Plasmodium falciparum Coiled-coil domain-containing protein PF3D7_1144200 (PF11_0455) [Q8IHS4]

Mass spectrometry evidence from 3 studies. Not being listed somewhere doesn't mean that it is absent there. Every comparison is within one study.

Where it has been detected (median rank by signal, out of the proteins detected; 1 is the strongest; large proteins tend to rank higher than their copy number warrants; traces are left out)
- ookinetes; #750 of 1400 (1 study)
- stage V gametocytes; #1400 of 2300 (1 study)
- cultured cells; #2700 of 4100 (1 study)

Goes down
- GID2 knockout vs wild type, in Plasmodium falciparum parasites in cultured human red blood cells, whole cell lysate: 1.7x (n=5)
- GD1 knockout vs wild type, day 3, in Plasmodium falciparum gametocytes in cultured human red blood cells: 1.6x (n=5)
- GD1 knockout vs wild type, day 5, in Plasmodium falciparum gametocytes in cultured human red blood cells: 1.8x (n=5)
- DPL deletion vs wild type, day 6, in Plasmodium falciparum IGP2 gametocytes in cultured human red blood cells: 4x (n=4)
- DPL deletion vs wild type, day 9, in Plasmodium falciparum IGP2 gametocytes in cultured human red blood cells: 4.5x (n=4)
- DPL deletion vs wild type, day 12, in Plasmodium falciparum IGP2 gametocytes in cultured human red blood cells: 6.3x (n=4)